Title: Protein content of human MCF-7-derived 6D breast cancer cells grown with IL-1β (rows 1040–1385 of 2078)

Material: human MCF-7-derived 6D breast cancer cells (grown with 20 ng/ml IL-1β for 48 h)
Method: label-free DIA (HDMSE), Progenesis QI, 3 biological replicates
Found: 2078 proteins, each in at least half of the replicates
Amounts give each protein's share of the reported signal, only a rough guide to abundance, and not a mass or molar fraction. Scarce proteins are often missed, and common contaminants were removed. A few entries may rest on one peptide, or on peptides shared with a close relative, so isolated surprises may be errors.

1040. PPIP5K2	180 ppm, found in 2 of 3
1041. FAU	170 ppm
1042. CDKL5	170 ppm, found in 2 of 3
1043. ABCC12	170 ppm, found in 2 of 3
1044. GALNT3	170 ppm, found in 2 of 3
1045. CCDC88C	170 ppm, found in 2 of 3
1046. AK2	170 ppm, found in 2 of 3
1047. FHAD1	170 ppm, found in 2 of 3
1048. CAGE1	170 ppm, found in 2 of 3
1049. POTEB3	170 ppm, found in 2 of 3
1050. CKAP4	170 ppm
1051. CHST12	170 ppm, found in 2 of 3
1052. SYTL2	170 ppm
1053. NUP205	170 ppm
1054. STK26	170 ppm, found in 2 of 3
1055. EIF3D	170 ppm
1056. IPO4	170 ppm
1057. DLC1	170 ppm, found in 2 of 3
1058. PLIN3	170 ppm
1059. PPP1R12A	170 ppm
1060. RGSL1	170 ppm
1061. STK25	170 ppm, found in 2 of 3
1062. STK24	170 ppm, found in 2 of 3
1063. PLXND1	170 ppm
1064. RPS6KA3	170 ppm
1065. ASPM	170 ppm, found in 2 of 3
1066. H0Y626 B box-type domain-containing protein	170 ppm
1067. IDH1	170 ppm
1068. ABCF1	170 ppm, found in 2 of 3
1069. IPO7	170 ppm
1070. TTC21A	170 ppm, found in 2 of 3
1071. GGCT	170 ppm
1072. LONP1	170 ppm
1073. EIF2S2	170 ppm
1074. CHD3	160 ppm
1075. DECR1	160 ppm
1076. CHD4	160 ppm
1077. CNOT1	160 ppm
1078. H3-5	160 ppm
1079. RTN4	160 ppm, found in 2 of 3
1080. RPL38	160 ppm, found in 2 of 3
1081. FBP2	160 ppm
1082. AIMP1	160 ppm
1083. TOMM70	160 ppm, found in 2 of 3
1084. NUP155	160 ppm, found in 2 of 3
1085. TNKS1BP1	160 ppm
1086. PYGM	160 ppm
1087. ZFYVE26	160 ppm, found in 2 of 3
1088. KIF16B	160 ppm
1089. MAP3K1	160 ppm, found in 2 of 3
1090. SHMT1	160 ppm
1091. DDX1	160 ppm
1092. SLC1A5	160 ppm
1093. STT3B	160 ppm
1094. RAP2A	160 ppm
1095. SF3A3	160 ppm
1096. USP32	160 ppm, found in 2 of 3
1097. AFG2A	160 ppm
1098. SRP54	160 ppm
1099. SCP2	160 ppm, found in 2 of 3
1100. GLB1	160 ppm
1101. CEP126	160 ppm, found in 2 of 3
1102. PRKCQ	160 ppm, found in 2 of 3
1103. BCLAF1	160 ppm
1104. NCKAP5	160 ppm, found in 2 of 3
1105. XPNPEP3	160 ppm
1106. TMEM94	160 ppm, found in 2 of 3
1107. RBM25	160 ppm
1108. CAPNS1	160 ppm
1109. EPG5	160 ppm, found in 2 of 3
1110. ROCK2	160 ppm, found in 2 of 3
1111. ATP5PB	160 ppm, found in 2 of 3
1112. DOCK8	160 ppm, found in 2 of 3
1113. RAP2B	160 ppm
1114. SSR4	160 ppm
1115. PATJ	160 ppm, found in 2 of 3
1116. EEA1	160 ppm
1117. KHSRP	160 ppm
1118. PCK2	160 ppm
1119. MAPK13	150 ppm, found in 2 of 3
1120. MYL12A	150 ppm
1121. SOS1	150 ppm, found in 2 of 3
1122. CACNA2D3	150 ppm, found in 2 of 3
1123. KMT2C	150 ppm, found in 2 of 3
1124. DOCK7	150 ppm, found in 2 of 3
1125. CLASP1	150 ppm
1126. EIF4H	150 ppm
1127. CHD5	150 ppm
1128. RALGAPA2	150 ppm, found in 2 of 3
1129. NF1	150 ppm, found in 2 of 3
1130. DARS2	150 ppm
1131. PAK3	150 ppm
1132. JPT2	150 ppm
1133. ADPRHL1	150 ppm, found in 2 of 3
1134. CCDC171	150 ppm, found in 2 of 3
1135. RALB	150 ppm
1136. OBSL1	150 ppm, found in 2 of 3
1137. DDX60	150 ppm, found in 2 of 3
1138. BTF3L4	150 ppm
1139. POTEB2	150 ppm, found in 2 of 3
1140. POTEB	150 ppm, found in 2 of 3
1141. PSMD8	150 ppm
1142. CD47	150 ppm
1143. ME1	150 ppm
1144. PSMC2	150 ppm
1145. H0YIN7 Peptidase M24 domain-containing protein	150 ppm
1146. NBEA	150 ppm
1147. TRPV5	150 ppm, found in 2 of 3
1148. GARS1	150 ppm
1149. NUDT21	150 ppm
1150. DNAJA4	150 ppm, found in 2 of 3
1151. RPS28	150 ppm
1152. OCRL	150 ppm, found in 2 of 3
1153. RAB2B	150 ppm
1154. NAA15	150 ppm
1155. H3-7	150 ppm
1156. DDX50	150 ppm
1157. RAP1B	150 ppm, found in 2 of 3
1158. ZNF292	150 ppm, found in 2 of 3
1159. RCN2	150 ppm
1160. PSMD7	150 ppm
1161. QARS1	150 ppm, found in 2 of 3
1162. RP1	140 ppm
1163. CAB39	140 ppm, found in 2 of 3
1164. GSTO1	140 ppm
1165. LTA4H	140 ppm
1166. TOP1MT	140 ppm
1167. PDCD6	140 ppm
1168. SNRNP70	140 ppm
1169. KIF5A	140 ppm
1170. CORO1A	140 ppm
1171. NIPSNAP1	140 ppm
1172. RPS6KA6	140 ppm, found in 2 of 3
1173. RPS10P5	140 ppm
1174. PRAME	140 ppm, found in 2 of 3
1175. SUMO4	140 ppm
1176. PYGL	140 ppm
1177. TRMT10C	140 ppm, found in 2 of 3
1178. HERC2	140 ppm, found in 2 of 3
1179. ATP5PO	140 ppm, found in 2 of 3
1180. ATP5MF-PTCD1	140 ppm
1181. ATP5MF	140 ppm
1182. SERPINB1	140 ppm
1183. PLCG1	140 ppm
1184. EIF3I	140 ppm
1185. PLCB4	140 ppm, found in 2 of 3
1186. LUC7L2	140 ppm
1187. ELAVL1	140 ppm
1188. KIF3C	140 ppm
1189. ZFC3H1	140 ppm, found in 2 of 3
1190. FARSB	140 ppm
1191. ATP10A	140 ppm, found in 2 of 3
1192. WASHC5	140 ppm
1193. MYG1	140 ppm
1194. SAMD9L	140 ppm, found in 2 of 3
1195. EIF4A3	140 ppm
1196. TCHH	140 ppm, found in 2 of 3
1197. SRSF5	140 ppm
1198. ANP32CP	140 ppm
1199. CDK1	140 ppm
1200. GTPBP4	140 ppm
1201. CTNND2	140 ppm, found in 2 of 3
1202. SNRPD3	140 ppm
1203. TMSB4X	140 ppm
1204. MYL9	140 ppm
1205. NAP1L4	130 ppm
1206. TBCA	130 ppm, found in 2 of 3
1207. PFN2	130 ppm
1208. CCDC18	130 ppm, found in 2 of 3
1209. COTL1	130 ppm, found in 2 of 3
1210. CPNE4	130 ppm
1211. SEC23IP	130 ppm, found in 2 of 3
1212. MYO1B	130 ppm
1213. BLVRA	130 ppm
1214. PSMA1	130 ppm
1215. SF3A1	130 ppm
1216. ANKRD36B	130 ppm
1217. RIMS2	130 ppm, found in 2 of 3
1218. DUOX2	130 ppm
1219. CUL2	130 ppm, found in 2 of 3
1220. CFAP69	130 ppm, found in 2 of 3
1221. UGT1A6	130 ppm
1222. GREB1L	130 ppm
1223. SYMPK	130 ppm, found in 2 of 3
1224. TJP2	130 ppm, found in 2 of 3
1225. TRIM33	130 ppm, found in 2 of 3
1226. ACOT7	130 ppm
1227. CBX3	130 ppm
1228. MORC3	130 ppm, found in 2 of 3
1229. RTN3	130 ppm
1230. PSMC4	130 ppm
1231. CBR3	130 ppm
1232. UBE2V2	130 ppm
1233. EHD1	130 ppm
1234. ATP1A3	130 ppm
1235. A0A2R8YEY8 Sodium/potassium-transporting ATPase subunit alpha	130 ppm
1236. ECPAS	130 ppm
1237. GSPT1	130 ppm
1238. STRAP	130 ppm
1239. SNRPD2	130 ppm
1240. A0A2R8YDH4 Tight junction protein ZO-2	130 ppm, found in 2 of 3
1241. RPS6KA1	130 ppm
1242. KMT2B	130 ppm, found in 2 of 3
1243. ZZEF1	130 ppm, found in 2 of 3
1244. UBR1	130 ppm, found in 2 of 3
1245. SYNJ2	130 ppm
1246. ALDH7A1	130 ppm
1247. RPS23	130 ppm
1248. XRN1	130 ppm, found in 2 of 3
1249. EIF2AK2	130 ppm
1250. WRN	130 ppm, found in 2 of 3
1251. NIBAN2	130 ppm
1252. STK10	130 ppm, found in 2 of 3
1253. ARHGAP21	120 ppm, found in 2 of 3
1254. UBA2	120 ppm
1255. GRID2IP	120 ppm, found in 2 of 3
1256. NDUFS1	120 ppm
1257. ISOC1	120 ppm
1258. PPP4R3B	120 ppm, found in 2 of 3
1259. PPFIA3	120 ppm
1260. MELTF	120 ppm, found in 2 of 3
1261. NRAS	120 ppm
1262. NLN	120 ppm, found in 2 of 3
1263. SART3	120 ppm, found in 2 of 3
1264. DUOX1	120 ppm
1265. SNX1	120 ppm
1266. M0QZK8 gamma-glutamylcyclotransferase	120 ppm
1267. VPS26A	120 ppm
1268. RANBP2	120 ppm, found in 2 of 3
1269. GFUS	120 ppm
1270. PIKFYVE	120 ppm, found in 2 of 3
1271. CCDC57	120 ppm, found in 2 of 3
1272. WARS1	120 ppm
1273. VAPA	120 ppm
1274. MIA2	120 ppm, found in 2 of 3
1275. BAX	120 ppm
1276. POTEC	120 ppm, found in 2 of 3
1277. CSNK2A1	120 ppm
1278. GNAI3	120 ppm
1279. ZNF618	120 ppm, found in 2 of 3
1280. TMX1	120 ppm
1281. MYO16	120 ppm, found in 2 of 3
1282. SUCLG2	120 ppm
1283. VWA3B	120 ppm, found in 2 of 3
1284. ROCK1	120 ppm, found in 2 of 3
1285. NOLC1	120 ppm
1286. PAK1	120 ppm
1287. PRXL2A	120 ppm
1288. CCDC141	120 ppm, found in 2 of 3
1289. XRN2	120 ppm
1290. CD9	120 ppm, found in 2 of 3
1291. FUBP3	120 ppm
1292. KLC2	120 ppm
1293. INTS2	120 ppm, found in 2 of 3
1294. RPS4Y1	120 ppm
1295. CPNE2	120 ppm
1296. RBMXL3	120 ppm
1297. CBX1	120 ppm
1298. RPRD2	120 ppm, found in 2 of 3
1299. NWD1	120 ppm, found in 2 of 3
1300. MCM3	120 ppm
1301. MET	120 ppm, found in 2 of 3
1302. FLT1	120 ppm, found in 2 of 3
1303. TDO2	120 ppm, found in 2 of 3
1304. RSL1D1	120 ppm
1305. LUC7L3	110 ppm, found in 2 of 3
1306. UNC45A	110 ppm
1307. SPAG9	110 ppm, found in 2 of 3
1308. MCCC2	110 ppm
1309. ETF1	110 ppm
1310. DCTN2	110 ppm
1311. CUL4B	110 ppm
1312. RSF1	110 ppm, found in 2 of 3
1313. GNAS	110 ppm
1314. ELAC2	110 ppm, found in 2 of 3
1315. UBE2N	110 ppm
1316. PABPC5	110 ppm
1317. RANBP6	110 ppm
1318. ITGAV	110 ppm, found in 2 of 3
1319. MAP1B	110 ppm, found in 2 of 3
1320. BZW2	110 ppm
1321. PCYT1A	110 ppm
1322. SPR	110 ppm
1323. LYST	110 ppm, found in 2 of 3
1324. A0A1W2PNV4 Actin-related protein 2/3 complex subunit 1A	110 ppm
1325. TNPO2	110 ppm
1326. UBAP2L	110 ppm
1327. PSMD4	110 ppm
1328. EIF1AX	110 ppm, found in 2 of 3
1329. GRSF1	110 ppm, found in 2 of 3
1330. IPO5	110 ppm
1331. GSTM5	110 ppm
1332. AP3D1	110 ppm
1333. FER1L6	110 ppm, found in 2 of 3
1334. OGA	110 ppm
1335. CYFIP2	110 ppm
1336. SMARCA5	110 ppm, found in 2 of 3
1337. GNAI2	110 ppm
1338. TIAM1	110 ppm
1339. RPL29	110 ppm
1340. PDE4DIP	110 ppm
1341. SULT2B1	110 ppm
1342. FKBP1A	110 ppm
1343. ZNF586	110 ppm
1344. ALDH6A1	110 ppm, found in 2 of 3
1345. EHBP1	110 ppm, found in 2 of 3
1346. FECH	110 ppm
1347. ZNF573	110 ppm
1348. ATP2A1	110 ppm
1349. CTSA	110 ppm
1350. PPP1CB	110 ppm
1351. TAF1	110 ppm, found in 2 of 3
1352. MLH3	110 ppm, found in 2 of 3
1353. AP1M1	110 ppm
1354. PPP1CA	110 ppm
1355. TET2	110 ppm, found in 2 of 3
1356. PPP4R3A	110 ppm
1357. RASSF8	110 ppm, found in 2 of 3
1358. SORCS1	110 ppm, found in 2 of 3
1359. BAZ2A	110 ppm, found in 2 of 3
1360. TARDBP	110 ppm
1361. SRSF3	110 ppm
1362. ASPH	110 ppm
1363. PPFIA1	110 ppm
1364. PGM1	110 ppm
1365. LRBA	110 ppm
1366. SARS1	110 ppm
1367. EIF1AY	100 ppm, found in 2 of 3
1368. A0A2R8Y445 DNA helicase	100 ppm
1369. CFTR	100 ppm, found in 2 of 3
1370. SEC31A	100 ppm, found in 2 of 3
1371. TST	100 ppm
1372. ARID1B	100 ppm, found in 2 of 3
1373. SNCG	100 ppm
1374. H0YHG0 DnaJ homolog subfamily C member 14	100 ppm
1375. ARHGEF5	100 ppm
1376. CTNNA2	100 ppm
1377. AGK	100 ppm
1378. ARPC3	100 ppm
1379. NUP188	100 ppm, found in 2 of 3
1380. ATP2B3	100 ppm, found in 2 of 3
1381. POLG	100 ppm
1382. SEPTIN8	100 ppm
1383. FAM184A	100 ppm, found in 2 of 3
1384. CLSTN3	100 ppm, found in 2 of 3
1385. HNRNPUL2	100 ppm